== Plasma membrane-enriched fraction from Arabidopsis thaliana seedling roots under mock (DMSO) treatment (1 to 228 of 4804) ==

Six-day-old Arabidopsis seedlings expressing the plasma membrane marker PIP2A-GFP were placed in liquid half-strength MS medium with 0.5% DMSO for two hours. This is the mock control for Endosidin2, a small molecule that binds the exocyst subunit EXO70A1 and slows exocytosis. Roots were then excised and a plasma membrane-enriched fraction was prepared with a rapid enrichment protocol. Peptides were dimethyl-labelled and quantified by LC-MS/MS.

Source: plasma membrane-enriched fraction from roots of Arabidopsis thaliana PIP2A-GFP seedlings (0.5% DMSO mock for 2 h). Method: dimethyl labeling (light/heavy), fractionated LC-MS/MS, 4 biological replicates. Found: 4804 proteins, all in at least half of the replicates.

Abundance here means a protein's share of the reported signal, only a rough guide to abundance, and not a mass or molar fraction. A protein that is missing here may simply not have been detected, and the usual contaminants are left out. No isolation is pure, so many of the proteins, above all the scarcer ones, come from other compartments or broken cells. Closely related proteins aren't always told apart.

rank,gene,accession,description,amount (%),known location
1,AHA2,P19456,"ATPase 2, plasma membrane-type",3.5,cell membrane
2,At5g08690/At5g08670/At5g08680,P83484,"ATP synthase subunit beta-2, mitochondrial",2.9,mitochondrion
3,BGLU23,Q9SR37,Beta-glucosidase 23,2.9,endoplasmic reticulum
4,JAL34,O04310,Jacalin-related lectin 34,2.4,
5,VHA-A,O23654,V-type proton ATPase catalytic subunit A,2.4,vacuole
6,ATPA,P92549,"ATP synthase subunit alpha, mitochondrial",1.5,mitochondrion
7,VHA-B2,Q9SZN1,V-type proton ATPase subunit B2,1.3,vacuole
8,AAC1,P31167,"ADP,ATP carrier protein 1, mitochondrial",1.2,mitochondrion
9,MPPalpha1,Q9ZU25,"Probable mitochondrial-processing peptidase subunit alpha-1, mitochondrial",0.96,mitochondrion
10,GLL22,Q1H583,GDSL esterase/lipase 22,0.95,secreted
11,MPPbeta,Q42290,"Probable mitochondrial-processing peptidase subunit beta, mitochondrial",0.92,mitochondrion
12,CHC2,Q0WLB5,Clathrin heavy chain 2,0.89,cytoplasmic vesicle membrane and membrane
13,ABCG36,Q9XIE2,ABC transporter G family member 36,0.74,cell membrane and Golgi
14,VHA-a3,Q8W4S4,V-type proton ATPase subunit a3,0.72,vacuole
15,PBP1,O04314,PYK10-binding protein 1,0.7,cytoplasm
16,VHA-E1,Q39258,V-type proton ATPase subunit E1,0.69,vacuole
17,JAL33,O04311,Jacalin-related lectin 33,0.68,
18,AT5G26280,AT5G26280,TRAF-like family protein,0.67,
19,VDAC3,Q9SMX3,Mitochondrial outer membrane protein porin 3,0.66,cell membrane and mitochondrion
20,AHA1,P20649,"ATPase 1, plasma membrane-type",0.6,cell membrane
21,VDAC1,Q9SRH5,Mitochondrial outer membrane protein porin 1,0.59,mitochondrion
22,At2g21870,Q9SJ12,"Probable ATP synthase 24 kDa subunit, mitochondrial",0.56,mitochondrion
23,OSCA3.1,Q9C8G5,Hyperosmolality-gated Ca2+ permeable channel 3.1,0.52,membrane
24,GLL23,Q8W4H8,Inactive GDSL esterase/lipase-like protein 23,0.52,endoplasmic reticulum
25,VDAC2,Q9FJX3,Mitochondrial outer membrane protein porin 2,0.5,mitochondrion
26,DTC,Q9C5M0,Mitochondrial dicarboxylate/tricarboxylate transporter DTC,0.47,mitochondrion
27,ARP1,P17094,Large ribosomal subunit protein uL3z,0.47,cytoplasm
28,At3g20370,AT3G20370,TRAF-like family protein,0.47,
29,RPS2B/RPS2A,Q93VB8,Small ribosomal subunit protein uS5y/uS5u/uS5v,0.46,
30,EMB1467,Q9FGI6,"NADH dehydrogenase [ubiquinone] iron-sulfur protein 1, mitochondrial",0.46,mitochondrion
31,VHA-C,Q9SDS7,V-type proton ATPase subunit C,0.44,vacuole
32,JAL35,O04309,Jacalin-related lectin 35,0.44,
33,BAG7,Q9LVA0,BAG family molecular chaperone regulator 7,0.42,endoplasmic reticulum
34,GAMMACA2,Q9C6B3,"Gamma carbonic anhydrase 2, mitochondrial",0.41,mitochondrion
35,AT5G26260.1,AT5G26260.1,TRAF-like family protein,0.41,
36,RPS8A,Q93VG5,Small ribosomal subunit protein eS8z,0.41,
37,ATPC,Q96250,"ATP synthase subunit gamma, mitochondrial",0.39,mitochondrion
38,At5g13450,Q96251,"ATP synthase subunit O, mitochondrial",0.39,mitochondrion
39,At5g08530,Q9FNN5,"NADH dehydrogenase [ubiquinone] flavoprotein 1, mitochondrial",0.39,mitochondrion
40,HIR3,Q9SRH6,Hypersensitive-induced response protein 3,0.38,cell membrane
41,ACA8,Q9LF79,"Calcium-transporting ATPase 8, plasma membrane-type",0.38,cell membrane
42,RPS3AA,Q9CAV0,Small ribosomal subunit protein eS1z,0.38,cytoplasm
43,At3g52300,Q9FT52,"ATP synthase subunit d, mitochondrial",0.37,mitochondrion
44,PHB3,O04331,"Prohibitin-3, mitochondrial",0.36,cell membrane and mitochondrion
45,VHA-H,Q9LX65,V-type proton ATPase subunit H,0.35,vacuole
46,RPL4A,Q9SF40,Large ribosomal subunit protein uL4z,0.35,
47,At2g20360,Q9SK66,"NADH dehydrogenase [ubiquinone] 1 alpha subcomplex subunit 9, mitochondrial",0.34,mitochondrion
48,VHA-d2,Q9LHA4,V-type proton ATPase subunit d2,0.34,vacuole
49,ABCB4,O80725,ABC transporter B family member 4,0.34,cell membrane
50,VHA-B1,P11574,V-type proton ATPase subunit B1,0.33,vacuole
51,BGLU21,Q9C525,Beta-glucosidase 21,0.33,endoplasmic reticulum
52,HSP70-1,P22953,Heat shock 70 kDa protein 1,0.32,cytoplasm and cytosol
53,RPL32A,P49211,Large ribosomal subunit protein eL32z,0.32,
54,AVP1,P31414,Pyrophosphate-energized vacuolar membrane proton pump 1,0.31,vacuole and endosome membrane
55,CYC1-1,Q9LK29,"Cytochrome c1 1, heme protein, mitochondrial",0.3,mitochondrion
56,RPS9B,Q9LXG1,Small ribosomal subunit protein uS4z,0.29,
57,DIM,Q39085,Delta(24)-sterol reductase,0.28,microsome membrane
58,MPT3,Q9FMU6,"Mitochondrial phosphate carrier protein 3, mitochondrial",0.28,mitochondrion
59,VHA-D,Q9XGM1,V-type proton ATPase subunit D,0.28,vacuole
60,RPS27AC/RPS27AB,P59233,Ubiquitin-ribosomal protein eS31x fusion protein,0.27,cytoplasm and nucleus
61,At5g16590,Q9FMD7,Probable inactive receptor kinase At5g16590,0.26,cell membrane
62,JAL20,O80998,Jacalin-related lectin 20,0.25,
63,RPL6A,Q9FZ76,Large ribosomal subunit protein eL6z,0.25,
64,HXK1,Q42525,Hexokinase-1,0.25,mitochondrion and nucleus
65,PIP2-4,Q9FF53,Probable aquaporin PIP2-4,0.25,cell membrane
66,AT4G00860.1,AT4G00860.1,Protein of unknown function (DUF1138),0.24,
67,BGLU22,Q9C8Y9,Beta-glucosidase 22,0.24,endoplasmic reticulum
68,PHB2,Q9ZNT7,"Prohibitin-2, mitochondrial",0.24,mitochondrion
69,RPS6B,P51430,Small ribosomal subunit protein eS6y,0.24,
70,FLA9,Q9ZWA8,Fasciclin-like arabinogalactan protein 9,0.23,cell membrane
71,RPS25D,Q8GYL5,Small ribosomal subunit protein eS25x,0.23,
72,ABCC1,Q9C8G9,ABC transporter C family member 1,0.23,vacuole
73,AT5G08060.1,AT5G08060.1,unknown protein,0.23,
74,At1g56110,AT1G56110,homolog of nucleolar protein NOP56,0.23,
75,AAC2,P40941,"ADP,ATP carrier protein 2, mitochondrial",0.23,mitochondrion
76,GAMMACA3,Q94AU7,"Gamma carbonic anhydrase 3, mitochondrial",0.23,mitochondrion
77,PIP2-1,P43286,Aquaporin PIP2-1,0.22,cell membrane
78,RPL18C,Q940B0,Large ribosomal subunit protein eL18x,0.22,
79,At5g52840,Q9FLX7,"Probable NADH dehydrogenase [ubiquinone] 1 alpha subcomplex subunit 5, mitochondrial",0.22,mitochondrion
80,RPS4B/RPS4A/RPS4D,P49204,Small ribosomal subunit protein eS4y,0.22,cytoplasm
81,At5g47030,Q96252,"ATP synthase subunit delta', mitochondrial",0.22,mitochondrion
82,AT2G34420.1,AT2G34420.1,photosystem II light harvesting complex gene B1B2,0.21,
83,AHA11,Q9LV11,"ATPase 11, plasma membrane-type",0.21,membrane
84,PER45,Q96522,Peroxidase 45,0.21,secreted
85,RPL8A,P46286,Large ribosomal subunit protein uL2z,0.2,cytoplasm
86,RPL10C,Q93W22,Large ribosomal subunit protein uL16x,0.2,
87,GRF1,P42643,14-3-3-like protein GF14 chi,0.2,nucleus and cytoplasm
88,RPS13A,P59223,Small ribosomal subunit protein uS15z,0.2,
89,At3g02880,Q9M8T0,Probable inactive receptor kinase At3g02880,0.2,membrane
90,RPL18AB,P51418,Large ribosomal subunit protein eL20y,0.19,
91,psbB,P56777,Photosystem II CP47 reaction center protein,0.19,plastid and chloroplast
92,At3g12260,Q9LHI0,NADH dehydrogenase [ubiquinone] 1 alpha subcomplex subunit 6,0.19,mitochondrion
93,FLA8,O22126,Fasciclin-like arabinogalactan protein 8,0.19,cell membrane
94,TMN9,Q9C5N2,Transmembrane 9 superfamily member 9,0.19,endosome membrane and Golgi
95,UXS2,Q9LZI2,UDP-glucuronic acid decarboxylase 2,0.19,Golgi
96,TOM40-1,Q9LHE5,Mitochondrial import receptor subunit TOM40-1,0.18,mitochondrion
97,GDPDL3,Q9SZ11,Glycerophosphodiester phosphodiesterase GDPDL3,0.18,cell membrane
98,AT5G62700.1,AT5G62700.1,tubulin beta chain 3,0.18,
99,PUMP1,O81845,Mitochondrial uncoupling protein 1,0.18,mitochondrion
100,NAD7,P93306,NADH dehydrogenase [ubiquinone] iron-sulfur protein 2,0.18,mitochondrion
101,PHT1-1/PHT1-2,Q8VYM2,Inorganic phosphate transporter 1-1,0.18,cell membrane
102,At4g02580,O22769,"NADH dehydrogenase [ubiquinone] flavoprotein 2, mitochondrial",0.18,mitochondrion
103,RPL19A,Q9SRX2,Large ribosomal subunit protein eL19x,0.17,
104,VHA-F,Q9ZQX4,V-type proton ATPase subunit F,0.17,vacuole
105,RPS3C,Q9FJA6,Small ribosomal subunit protein uS3x,0.17,
106,ABCG37,Q9LFH0,ABC transporter G family member 37,0.17,cell membrane
107,MSSP1,Q96290,Monosaccharide-sensing protein 1,0.17,vacuole
108,RPS2C,P49688,Small ribosomal subunit protein uS5x,0.17,
109,RPL35A,Q9SF53,Large ribosomal subunit protein uL29z,0.17,
110,PIP2-2,P43287,Aquaporin PIP2-2,0.16,cell membrane
111,RPL5B,P49227,Large ribosomal subunit protein uL18y,0.16,cytoplasm and nucleus
112,RPS14B,Q9CAX6,Small ribosomal subunit protein uS11y,0.16,cytoplasm
113,PIP1-2,Q06611,Aquaporin PIP1-2,0.16,cell membrane
114,PIP1-1,P61837,Aquaporin PIP1-1,0.16,cell membrane
115,ACT2,Q96292,Actin-2,0.16,cytoplasm and cytoskeleton
116,At4g27585,AT4G27585,SPFH/Band 7/PHB domain-containing membrane-associated protein family,0.16,
117,GAPC1,P25858,"Glyceraldehyde-3-phosphate dehydrogenase GAPC1, cytosolic",0.16,cytoplasm and nucleus
118,PPI1,O23144,Proton pump-interactor 1,0.16,cell membrane and endoplasmic reticulum
119,At1g26850,B9DFI7,Probable methyltransferase PMT2,0.16,Golgi
120,PATL2,Q56ZI2,Patellin-2,0.16,membrane and cytoplasm
121,FLA2,Q9SU13,Fasciclin-like arabinogalactan protein 2,0.16,cell membrane
122,QCR7-1,Q9SUU5,"Cytochrome b-c1 complex subunit 7-1, mitochondrial",0.15,mitochondrion
123,AT1G07930,AT1G07930,GTP binding Elongation factor Tu family protein,0.15,
124,RPL27AC/RPL27AB,P49637,Large ribosomal subunit protein uL15x,0.15,
125,PER57,Q43729,Peroxidase 57,0.15,secreted
126,RPL9B,P49209,Large ribosomal subunit protein uL6z/uL6y,0.15,
127,FLA7,Q9SJ81,Fasciclin-like arabinogalactan protein 7,0.14,cell membrane
128,UCRQ-2/UCRQ-1,Q9FLB7,"Cytochrome b-c1 complex subunit 8-2, mitochondrial",0.14,mitochondrion
129,NSF,Q9M0Y8,Vesicle-fusing ATPase,0.14,cytoplasm
130,RPL26A,P51414,Large ribosomal subunit protein uL24z,0.14,
131,RPS5A,Q9ZUT9,Small ribosomal subunit protein uS7z,0.14,
132,ABCG34,Q7PC87,ABC transporter G family member 34,0.14,membrane
133,At2g44790,O80517,Uclacyanin-2,0.14,cell membrane
134,MIRO1,Q8RXF8,Mitochondrial Rho GTPase 1,0.14,mitochondrion
135,RPL13B,P41127,Large ribosomal subunit protein eL13z,0.14,cytoplasm
136,METK4,Q9LUT2,S-adenosylmethionine synthase 4,0.14,cytoplasm
137,DRP2B,Q9LQ55,Dynamin-2B,0.13,cytoplasm and cytoskeleton
138,COX6B-1,Q9S7L9,Cytochrome c oxidase subunit 6b-1,0.13,mitochondrion
139,ABCG35,Q7PC86,ABC transporter G family member 35,0.13,membrane
140,psbC,P56778,Photosystem II CP43 reaction center protein,0.13,plastid and chloroplast
141,At1g29470,Q6NPR7,Probable methyltransferase PMT24,0.13,Golgi
142,RPS3AB,Q42262,Small ribosomal subunit protein eS1y,0.13,cytoplasm
143,LHCB5,Q9XF89,"Chlorophyll a-b binding protein CP26, chloroplastic",0.13,plastid and chloroplast
144,RPL14B,Q9T043,Large ribosomal subunit protein eL14y,0.13,
145,GAMMACAL2,Q9SMN1,"Gamma carbonic anhydrase-like 2, mitochondrial",0.13,mitochondrion
146,GRF10,P48347,14-3-3-like protein GF14 epsilon,0.13,nucleus and cytoplasm
147,FLA1,Q9FM65,Fasciclin-like arabinogalactan protein 1,0.13,secreted and extracellular space
148,SYP132,Q8VZU2,Syntaxin-132,0.13,cell membrane
149,TPC1,Q94KI8,Two pore calcium channel protein 1,0.13,vacuole
150,MS1,O50008,5-methyltetrahydropteroyltriglutamate--homocysteine methyltransferase 1,0.13,cytoplasm and cytosol
151,AT1G05250.1,AT1G05250.1,Peroxidase superfamily protein,0.12,
152,RPL23A,P49690,Large ribosomal subunit protein uL14x/uL14z/uL14y,0.12,
153,GRF3,P42644,14-3-3-like protein GF14 psi,0.12,cytoplasm and nucleus
154,BIP2,Q39043,Heat shock 70 kDa protein BIP2,0.12,endoplasmic reticulum and nucleus
155,NOP5-2,Q9MAB3,Probable nucleolar protein 5-2,0.12,nucleus and nucleolus
156,AT4G16450.2,AT4G16450.2,unknown protein,0.12,
157,TMN3,Q9ZPS7,Transmembrane 9 superfamily member 3,0.12,endosome membrane and Golgi
158,SYP71,Q9SF29,Syntaxin-71,0.12,membrane
159,FBA8,Q9LF98,"Fructose-bisphosphate aldolase 8, cytosolic",0.12,cytoplasm and cytosol
160,NCL,Q8L636,Sodium/calcium exchanger NCL,0.12,cell membrane and vacuole
161,GDPDL4,Q9FJ62,Glycerophosphodiester phosphodiesterase GDPDL4,0.12,cell membrane
162,YMF19,P93303,ATP synthase protein YMF19,0.12,mitochondrion
163,AT3G62290,AT3G62290,ADP-ribosylation factor A1E,0.12,
164,psbA,P83755,Photosystem II protein D1,0.12,plastid and chloroplast
165,At4g18030,Q94EJ6,Probable methyltransferase PMT14,0.12,Golgi
166,AT4G21105,AT4G21105,cytochrome-c oxidases,0.11,
167,PIP1-3,Q08733,Aquaporin PIP1-3,0.11,cell membrane
168,PTI12,O49339,PTI1-like tyrosine-protein kinase 2,0.11,
169,PIP2-7,P93004,Aquaporin PIP2-7,0.11,cell membrane
170,FQR1,Q9LSQ5,NAD(P)H dehydrogenase (quinone) FQR1,0.11,cell membrane
171,AT4G38350.1,AT4G38350.1,Patched family protein,0.11,
172,At3g23300,Q8H118,Probable methyltransferase PMT1,0.11,Golgi
173,ATP4,Q04613,ATP synthase protein MI25,0.11,mitochondrion
174,RPS17D,Q9LZ17,Small ribosomal subunit protein eS17w,0.11,
175,ABCC2,Q42093,ABC transporter C family member 2,0.11,vacuole
176,RPL11B/RPL11A,P42794,Large ribosomal subunit protein uL5y/uL5x/uL5w,0.11,nucleus and cytoplasm
177,RPL17B,P51413,Large ribosomal subunit protein uL22y,0.11,
178,CAM7,P59220,Calmodulin-7,0.11,cell membrane and nucleus
179,TOC159,O81283,"Translocase of chloroplast 159, chloroplastic",0.11,plastid and chloroplast
180,CIB22,Q945M1,NADH dehydrogenase [ubiquinone] 1 beta subcomplex subunit 9,0.11,mitochondrion
181,At3g03100,Q9M9M9,Probable NADH dehydrogenase [ubiquinone] 1 alpha subcomplex subunit 12,0.1,mitochondrion
182,At3g13930,Q8RWN9,"Dihydrolipoyllysine-residue acetyltransferase component 2 of pyruvate dehydrogenase complex, mitochondrial",0.1,mitochondrion
183,LOS1,Q9ASR1,Elongation factor 2,0.1,cytoplasm
184,CGR2,Q9M2Y6,Probable pectin methylesterase CGR2,0.1,Golgi
185,RPS24A,Q9SS17,Small ribosomal subunit protein eS24z,0.1,
186,APX3,Q42564,L-ascorbate peroxidase 3,0.1,peroxisome and glyoxysome membrane
187,NAD9,Q95748,NADH dehydrogenase [ubiquinone] iron-sulfur protein 3,0.1,mitochondrion
188,SRF7,Q9LUL4,Protein STRUBBELIG-RECEPTOR FAMILY 7,0.1,membrane
189,NPF6.3,Q05085,Protein NRT1/ PTR FAMILY 6.3,0.1,membrane
190,ACA10,Q9SZR1,"Calcium-transporting ATPase 10, plasma membrane-type",0.1,membrane
191,At1g07660,P59259,Histone H4,0.1,nucleus and chromosome
192,ADK1,O82514,Adenylate kinase 4,0.099,cytoplasm
193,AHA3,P20431,"ATPase 3, plasma membrane-type",0.099,cell membrane
194,At5g11770,Q42577,"NADH dehydrogenase [ubiquinone] iron-sulfur protein 7, mitochondrial",0.099,mitochondrion
195,TMN7,Q9LIC2,Transmembrane 9 superfamily member 7,0.099,endosome membrane and Golgi
196,RPS26B/RPS26C,Q8LPJ7,Small ribosomal subunit protein eS26z,0.098,
197,DRP1C,Q8LF21,Phragmoplastin DRP1C,0.098,cytoplasm and cytoskeleton
198,At2g32240,AT2G32240,FUNCTIONS IN: molecular_function unknown,0.097,
199,TUBA6,P29511,Tubulin alpha-6 chain,0.097,cytoplasm and cytoskeleton
200,ABCC14,Q9LZJ5,ABC transporter C family member 14,0.096,membrane
201,CBF5,Q9LD90,H/ACA ribonucleoprotein complex subunit 4,0.096,nucleus and nucleolus
202,LHCB2.2,Q9S7J7,"Chlorophyll a-b binding protein 2.2, chloroplastic",0.096,plastid and chloroplast
203,MIC60,Q9ASV5,"MICOS complex subunit MIC60, mitochondrial",0.095,mitochondrion
204,TOC75-3,Q9STE8,"Protein TOC75-3, chloroplastic",0.095,plastid and chloroplast
205,PIP1-5,Q8LAA6,Probable aquaporin PIP1-5,0.095,cell membrane
206,CBR1,Q9ZNT1,NADH--cytochrome b5 reductase 1,0.094,mitochondrion
207,At1g79010,Q42599,"NADH dehydrogenase [ubiquinone] iron-sulfur protein 8-A, mitochondrial",0.094,mitochondrion
208,RPS7C,Q8LD03,Small ribosomal subunit protein eS7x,0.093,
209,ACA4,O22218,"Calcium-transporting ATPase 4, plasma membrane-type",0.093,vacuole
210,CHC1,Q0WNJ6,Clathrin heavy chain 1,0.092,cytoplasmic vesicle membrane and membrane
211,FER,Q9SCZ4,Receptor-like protein kinase FERONIA,0.092,cell membrane
212,SAHH1,O23255,Adenosylhomocysteinase 1,0.092,
213,At5g47890,Q9FIJ2,NADH dehydrogenase [ubiquinone] 1 alpha subcomplex subunit 2,0.091,mitochondrion
214,CYTB5-E,Q42342,Cytochrome b5 isoform E,0.091,cell membrane and endoplasmic reticulum
215,At5g39590,AT5G39590,TLD-domain containing nucleolar protein,0.091,
216,PSBO1,P23321,"Oxygen-evolving enhancer protein 1-1, chloroplastic",0.091,plastid and chloroplast
217,SKU5,Q9SU40,Monocopper oxidase-like protein SKU5,0.09,secreted and cell wall
218,PLDDELTA,Q9C5Y0,Phospholipase D delta,0.088,cell membrane
219,RPL23AB/RPL23AA,Q9M3C3,Large ribosomal subunit protein uL23y,0.088,
220,CLC-A,P92941,Chloride channel protein CLC-a,0.088,membrane
221,HSP90-3/HSP90-4,P51818,Heat shock protein 90-3,0.087,cytoplasm
222,DRP1A,P42697,Phragmoplastin DRP1A,0.087,cytoplasm and cytoskeleton
223,RPN2,Q93Z16,Dolichyl-diphosphooligosaccharide--protein glycosyltransferase subunit 2,0.086,endoplasmic reticulum
224,UCR1-1/UCR1-2,Q94JS0,"Cytochrome b-c1 complex subunit Rieske-1, mitochondrial",0.086,mitochondrion
225,CPK21,Q9ZSA2,Calcium-dependent protein kinase 21,0.085,cell membrane
226,RPL24B/RPL24A,P38666,Large ribosomal subunit protein eL24y,0.085,cytoplasm and nucleus
227,ABCC4,Q7DM58,ABC transporter C family member 4,0.084,cell membrane and vacuole
228,SDH6,Q941A6,"Succinate dehydrogenase subunit 6, mitochondrial",0.084,mitochondrion

The plasma membrane H+-ATPases AHA2 and AHA1 rank near the top, as do the transporters ABCG36 and ACA8 and the channel OSCA3.1, which fits a plasma membrane preparation. The fraction is enriched rather than pure: mitochondrial ATP synthase subunits, porins and carriers rank highly, as do V-type ATPase subunits from endomembranes. The high rank of PYK10 (BGLU23), PBP1 and the jacalin-related lectins reflects the ER bodies typical of Arabidopsis roots.